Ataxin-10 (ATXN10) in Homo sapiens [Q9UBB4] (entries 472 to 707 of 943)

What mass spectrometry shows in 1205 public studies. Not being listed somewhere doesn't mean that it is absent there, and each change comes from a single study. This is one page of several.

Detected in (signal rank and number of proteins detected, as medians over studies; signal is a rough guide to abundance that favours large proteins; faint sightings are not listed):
ovarian tumor; #2100 of 7300 (3 studies, 2100 to 2500)
iPSC-derived cardiomyocytes; #1700 of 4600 (8 studies, middle half 1600 to 1800)
hCMEC/D3 cells; #1800 of 5500 (2 studies, 1600 to 2100)
ChiPS4 cells; #1500 of 3900 (1 study)
UPMD2 cells; #1400 of 3200 (1 study)
RH36 cells; #1600 of 4300 (1 study)
umbilical vein endothelial cells; #1900 of 5600 (4 studies, 1400 to 2100)
iPSC-derived microglia; #2100 of 6700 (2 studies, 1800 to 2300)
VM-Cub-1 cells; #1200 of 2400 (1 study)
Huh-7 Lunet cells; #1300 of 2700 (1 study)
HFFF2 cells (Homo sapiens with Human betaherpesvirus 5); #2100 of 6800 (1 study)
A549 cells (Homo sapiens with Severe acute respiratory syndrome coronavirus 2); #1700 of 4500 (3 studies, 1700 to 2100)
KCNR cells; #2400 of 8700 (1 study)
DKFZ-BT40 cells; #1900 of 5600 (1 study)
peripheral blood AML blasts; #1900 of 5500 (1 study)
Capan-2 cells; #1300 of 2400 (3 studies, 1200 to 1600)
cancer cell lines; #2100 of 6900 (2 studies, 770 to 3500)
HEL cells; #1900 of 5500 (1 study)
paraganglioma; #1500 of 3500 (1 study)
RKO cells; #1900 of 5600 (8 studies, middle half 1500 to 2300)
KYSE-270 cells; #2300 of 8300 (1 study)
high-grade glioma; #1500 of 3500 (2 studies, 1100 to 1900)
aortic smooth muscle cells; #1900 of 5300 (1 study)
placenta; #1000 of 1600 (1 study)
KM12SM cells; #2100 of 6700 (1 study)
frontal cortex; #1600 of 3900 (4 studies, 1500 to 2200)
HD-MB03 cells; #1700 of 4300 (2 studies)
endometrium; #1600 of 4000 (1 study)
SK-N-SH cells; #1500 of 3300 (1 study)
PSN1 cells; #2500 of 8900 (1 study)
SK-MEL-28 cells; #2200 of 7000 (2 studies, 1900 to 2500)
liver metastasis; #2200 of 7000 (1 study)
HFF-1 cells (Homo sapiens with Human betaherpesvirus 5); #1900 of 5100 (1 study)
patient-derived glioblastoma cells; #1700 of 4100 (1 study)
liver sinusoidal endothelial cells; #2200 of 6800 (1 study)
HFE145 cells; #1300 of 2400 (1 study)
CA1 region of hippocampus; #1900 of 5300 (1 study)
hippocampus; #1700 of 4200 (3 studies, 1400 to 1700)
synovial fibroblasts; #2100 of 6000 (1 study)
podocytes; #1400 of 2700 (2 studies, 1200 to 1500)
dermal microvascular endothelial cells; #2200 of 6700 (2 studies, 1300 to 3000)
MFM223 and MDA-MB-231 cells; #2200 of 6900 (1 study)
stem cell-derived cerebral organoids; #2000 of 5600 (1 study)
T cells; #1700 of 3900 (6 studies, 810 to 2600)
aortic endothelial cells; #2100 of 6100 (2 studies, 1800 to 2400)
ovarian carcinoma; #1800 of 4400 (1 study)
bone marrow mesenchymal stromal cells; #2000 of 5800 (1 study)
451Lu cells; #1700 of 4000 (1 study)
HCT-15 cells; #2100 of 5900 (2 studies, 1600 to 2500)
soleus muscle; #1800 of 4700 (2 studies, 1200 to 2400)
HMC3 cells; #2400 of 8100 (2 studies, 620 to 4200)
AMO-1 cells; #2000 of 5300 (1 study)
AC16 cells (Homo sapiens with Severe acute respiratory syndrome coronavirus 2); #1800 of 4400 (1 study)
cerebral cortex; #2000 of 5500 (5 studies, 1700 to 2700)
RD cells (Homo sapiens with Enterovirus A71); #1400 of 2600 (1 study)
brainstem organoids; #1500 of 3000 (1 study)
adipocytes; #1500 of 3000 (1 study)
U251 cells; #2000 of 5400 (3 studies, 1600 to 3600)
CHLA-266 cells; #1400 of 2700 (1 study)
Tig120 fibroblasts; #1600 of 3500 (1 study)
white matter; #2000 of 5200 (2 studies, 1800 to 2200)
A549 cells (Homo sapiens with Human adenovirus C serotype 5); #2100 of 5600 (1 study)
prostate; #1900 of 4700 (2 studies, 1800 to 2000)
TIG-3 cells; #2300 of 6700 (1 study)
NUGC cells; #1300 of 2200 (1 study)
NUGC-4 cells; #1300 of 2300 (1 study)
coronary artery endothelial cells; #1900 of 4700 (3 studies, 1400 to 2000)
HFF-1 cells (Homo sapiens with Monkeypox virus); #1500 of 3000 (1 study)
C3A cells; #1600 of 3400 (1 study)
amygdala; #1200 of 1700 (1 study)
SK-N-SH cells (Homo sapiens with Japanese encephalitis virus); #1600 of 3200 (1 study)
hepatocyte-like cells; #1600 of 3300 (1 study)
EA.hy926 cells; #2500 of 7900 (2 studies, 2400 to 2600)
breast tumor; #1900 of 4600 (5 studies, 1800 to 2500)
skin organoid epidermis; #2400 of 7100 (1 study)
HLE-B3 cells; #1900 of 4600 (1 study)
tonsil; #2000 of 5000 (1 study)
SK-N-SH cells (Homo sapiens with Severe acute respiratory syndrome coronavirus 2); #1900 of 4600 (1 study)
SNU-387 cells; #2200 of 6300 (2 studies, 2200 to 2300)
UPMM2 cells; #1500 of 3000 (1 study)
naive T cells; #2100 of 5400 (1 study)
interventricular septum; #2100 of 5400 (1 study)
PC-3 and PC-3M cells; #1500 of 2600 (1 study)
SW480 and SW620 cells; #1700 of 3700 (1 study)
MKN45 cells; #1400 of 2400 (1 study)
MD55A3 cells; #2500 of 7700 (1 study)
perirhinal cortex; #2000 of 4900 (1 study)
choroid plexus organoids; #2300 of 6300 (1 study)
pancreatic tumor; #2600 of 8200 (2 studies, 1900 to 3400)
keratinocytes; #1900 of 4200 (5 studies, 860 to 2100)
iPSC-derived cardioids; #2000 of 4600 (1 study)
nasal mucosa; #1800 of 4000 (1 study)
pancreatic islets; #2000 of 4700 (3 studies, 1800 to 2600)
JSQ-3 cells; #1700 of 3300 (1 study)
HK-2 cells (Homo sapiens with Severe acute respiratory syndrome coronavirus 2); #1900 of 4300 (1 study)
SCC61 cells; #1700 of 3300 (1 study)
trigeminal ganglion; #1400 of 2300 (1 study)
dermal fibroblasts; #2200 of 5700 (8 studies, middle half 2000 to 2700)
SK-N-SH cells (Homo sapiens with West Nile virus); #1700 of 3200 (1 study)
Huh1 cells; #2300 of 5900 (2 studies, 1600 to 2900)
esophagus; #2000 of 4600 (4 studies, 1100 to 2100)
meibomian gland carcinoma cells; #1800 of 3800 (1 study)
cardiac microtissue; #1700 of 3300 (1 study)
glioblastoma tumor; #1700 of 3100 (1 study)
memory T cells; #2200 of 5500 (1 study)
SK-BR-3 cells; #2200 of 5600 (3 studies, 1400 to 3500)
subcutaneous adipose tissue; #1900 of 3900 (1 study)
92-1 cells; #1600 of 2900 (1 study)
OE19 cells; #1700 of 3200 (1 study)
SQ20B cells; #1700 of 3200 (1 study)
D283 Med cells; #3000 of 9600 (1 study)
adrenal gland; #2500 of 6900 (2 studies, 2200 to 2900)
pancreatic ductal adenocarcinoma xenograft (Homo sapiens with Mus musculus); #1600 of 2800 (1 study)
cardiac fibroblasts; #1900 of 3900 (1 study)
bone marrow mesenchymal progenitor cells; #1800 of 3500 (1 study)
myospheres; #1500 of 2500 (1 study)
MKN cells; #1500 of 2200 (1 study)
ReN-derived astrocytes; #1500 of 2300 (1 study)
chronic lymphocytic leukemia cells; #1900 of 3800 (3 studies, 1700 to 2400)
blood platelets; #1900 of 3700 (2 studies, 1400 to 2400)
OV231 cells; #2600 of 7200 (1 study)
kidney cortex; #2500 of 6200 (1 study)
KM12L4a cells; #2300 of 5600 (1 study)
LX-2 cells; #2700 of 7300 (2 studies, 2400 to 3000)
H1944 cells; #1600 of 2700 (1 study)
induced regulatory T cells; #1900 of 3500 (1 study)
craniopharyngioma; #1900 of 3600 (1 study)
colorectal tumor; #2500 of 6100 (3 studies, 2400 to 3400)
left ventricle; #2300 of 5300 (4 studies, 1800 to 2600)
organotypic epidermis; #2600 of 6700 (1 study)
Huh7 cells (Homo sapiens with MERS coronavirus); #2600 of 6900 (1 study)
breast; #2600 of 6600 (2 studies, 2400 to 2800)
peripheral blood mononuclear cells; #2500 of 6100 (4 studies, 1200 to 3000)
astrocytes (Homo sapiens with Severe acute respiratory syndrome coronavirus 2); #2400 of 5600 (1 study)
HSMM-C3 cells; #2100 of 4100 (1 study)
MEG-01 cells; #2800 of 7300 (2 studies, 1500 to 4100)
pancreatic cancer cells; #2600 of 6300 (3 studies, 2000 to 2900)
activated CD4+ T cells; #1900 of 3400 (1 study)
low-density neutrophils; #1900 of 3200 (1 study)
OMM2.3 cells; #1900 of 3300 (1 study)
epithelial cells; #1800 of 2900 (1 study)
urinary bladder; #2200 of 4600 (1 study)
A549-ACE2 cells; #2500 of 5700 (3 studies, 740 to 2800)
medulla oblongata; #1800 of 2900 (1 study)
head and neck squamous cell carcinoma tumor; #3200 of 9200 (1 study)
gingival fibroblasts (Homo sapiens with Human alphaherpesvirus 1); #2400 of 5200 (1 study)
skeletal muscle fibers; #1900 of 3200 (1 study)
pancreatic neuroendocrine neoplasm; #2800 of 7000 (1 study)
exocrine pancreas parenchyma; #2600 of 5900 (1 study)
KM12C cells; #2800 of 6800 (1 study)
SW1463 cells; #3100 of 8600 (1 study)
OKF6/TERT1 cells; #2200 of 4100 (1 study)
colon submucosa/wall; #1900 of 3000 (1 study)
olfactory mucosa; #2000 of 3300 (1 study)
epidermis of skin equivalent; #2000 of 3700 (1 study)
astrocytes (Homo sapiens with Human immunodeficiency virus 1 with Severe acute respiratory syndrome coronavirus 2); #2500 of 5600 (1 study)
jejunal mucosa; #2700 of 6400 (1 study)
exocrine pancreas; #2600 of 5800 (2 studies, 2000 to 3200)
skin tumor; #2700 of 6500 (1 study)
monocytes (Homo sapiens with Zika virus); #1800 of 2800 (1 study)
KM12 cells; #2500 of 5500 (2 studies, 1800 to 3200)
luminal progenitor cells; #2600 of 5800 (1 study)
valve interstitial cells; #3000 of 7600 (1 study)
myocardium; #2700 of 6000 (1 study)
colon organoids; #2000 of 3300 (3 studies, 1500 to 2100)
femoral artery; #2100 of 3600 (1 study)
NCI-H23 cells; #2600 of 5400 (2 studies, 1400 to 3800)
tumor; #2800 of 6200 (1 study)
anterior lens capsule; #2600 of 5500 (1 study)
OCI cells; #1900 of 2900 (1 study)
A549-ACE2 cells (Homo sapiens with Severe acute respiratory syndrome coronavirus 2); #2700 of 5700 (3 studies, 770 to 2800)
H1975 cells; #1900 of 3000 (1 study)
occipital cortex; #2200 of 3800 (1 study)
HFFF-TERT fibroblasts (Homo sapiens with Human betaherpesvirus 5); #3000 of 7000 (2 studies, 2600 to 3400)
skin; #2400 of 4700 (5 studies, 1700 to 3200)
SEM cells; #3200 of 8100 (1 study)
hepatic stellate cells; #2900 of 6400 (1 study)
monocytes; #1900 of 2900 (2 studies, 1800 to 2100)
bronchial epithelial cells; #2500 of 4600 (2 studies, 1500 to 3400)
limbal epithelial stem cells; #2300 of 4100 (1 study)
motor cortex; #2000 of 3000 (1 study)
temporal lobe; #2200 of 3800 (1 study)
kidney; #2500 of 4500 (3 studies, 1800 to 4200)
RERF-LC-KJ cells; #2100 of 3300 (1 study)
PEO1 cells; #2900 of 6300 (1 study)
HGEK-16 gingival keratinocytes; #2000 of 3100 (1 study)
primary hepatocytes; #2700 of 5400 (2 studies)
left ventricle myocardium; #2000 of 2800 (1 study)
CD3+ T cells; #2100 of 3100 (1 study)
iPSC-derived macrophages; #2900 of 6100 (2 studies, 2100 to 3700)
VCaP cells; #3000 of 6300 (2 studies, 2500 to 3500)
platelets; #2200 of 3500 (3 studies, 1300 to 2500)
middle temporal gyrus; #2100 of 3200 (1 study)
liver; #2600 of 4900 (11 studies, middle half 2300 to 3200)
olfactory neuroepithelial cells; #2000 of 2900 (1 study)
BxPC-3 cells; #2200 of 3300 (3 studies, 1100 to 2200)
B cells; #2600 of 4900 (2 studies, 1800 to 3500)
sensorimotor cortex; #2100 of 3200 (1 study)
conventional CD4+ T cells; #2100 of 3000 (1 study)
nasal epithelium ALI culture; #2500 of 4300 (1 study)
heart; #2500 of 4400 (3 studies, 1300 to 2800)
HGEK-16 gingival keratinocytes (Homo sapiens with Aggregatibacter aphrophilus); #2200 of 3300 (1 study)
thyroid gland; #2400 of 4000 (1 study)
carotid atherosclerotic plaque; #2600 of 4400 (1 study)
colon mucosa; #2600 of 4600 (2 studies, 2500 to 2700)
KGN cells; #2500 of 4100 (3 studies, 1900 to 3000)
nasal epithelium ALI culture (Homo sapiens with Severe acute respiratory syndrome coronavirus 2); #2500 of 4300 (1 study)
BT-20 cells; #3000 of 6000 (2 studies, 1900 to 4100)
right atrium; #2800 of 5200 (1 study)
ERα-CALUX cells; #2700 of 4700 (1 study)
monocyte-derived macrophages; #3000 of 5800 (4 studies, 2800 to 3300)
HGEK-16 gingival keratinocytes (Homo sapiens with Aggregatibacter actinomycetemcomitans); #2300 of 3300 (1 study)
mature monocyte-derived dendritic cells (Homo sapiens with human herpesvirus 1); #2500 of 3800 (1 study)
A549-ACE2 cells (Homo sapiens with Severe acute respiratory syndrome-related coronavirus); #3000 of 5700 (1 study)
microglia; #3400 of 7200 (1 study)
HGEK-16 gingival keratinocytes (Homo sapiens with Aggregatibacter aphrophilus with Aggregatibacter actinomycetemcomitans); #2300 of 3300 (1 study)
parietal cortex; #2500 of 3700 (1 study)
colon; #2800 of 4600 (4 studies, 1800 to 3100)
transplanted colon organoids; #2900 of 4700 (1 study)
hepatocytes; #2900 of 4500 (3 studies, 2600 to 3300)
vertebra; #3200 of 5700 (1 study)
proximal tubular epithelial cells; #3400 of 6400 (1 study)
colon goblet cells; #3600 of 6800 (1 study)
pancreatic stroma; #3200 of 5300 (1 study)
liver spheroids; #3400 of 5900 (1 study)
oral squamous cell carcinoma; #3000 of 4600 (1 study)
bronchial epithelial cells (Homo sapiens with Severe acute respiratory syndrome coronavirus 2); #3300 of 5400 (1 study)
bronchial epithelial cells (Homo sapiens with Severe acute respiratory syndrome-related coronavirus); #3300 of 5400 (1 study)
intestinal organoid monolayers (Homo sapiens with microbial community); #3600 of 6300 (1 study)
acute myeloid leukemia cells; #3000 of 4300 (1 study)
N/TERT-1 keratinocytes; #3800 of 6900 (1 study)
VL-17A cells; #3600 of 6100 (1 study)
pelvis; #3400 of 5400 (1 study)
blastocyst; #3700 of 5800 (1 study)
jejunal enterocytes; #3800 of 6200 (1 study)
fibroblasts (Homo sapiens with Human betaherpesvirus 5); #4100 of 6900 (1 study)